# Ctsk Cathepsin K in Rattus norvegicus [O35186]

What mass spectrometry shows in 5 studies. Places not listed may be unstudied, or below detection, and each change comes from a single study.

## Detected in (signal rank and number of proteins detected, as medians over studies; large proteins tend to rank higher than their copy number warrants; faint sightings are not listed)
- periodontal ligament | #88 of 600 (1 study)
- bone marrow mesenchymal stromal cells | #2500 of 7300 (1 study)
- atrial cardiomyocytes | #2700 of 4400 (1 study)

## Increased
- neonatal rat ventricular myocytes in culture | Tbx18 transduction vs GFP transduction | 2.1-fold (n=5)

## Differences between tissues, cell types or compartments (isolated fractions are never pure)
- femoral bone tissue of rats | defect callus with scaffold vs contralateral bone, diabetic rats, 21 days | 1.8-fold higher (n=4)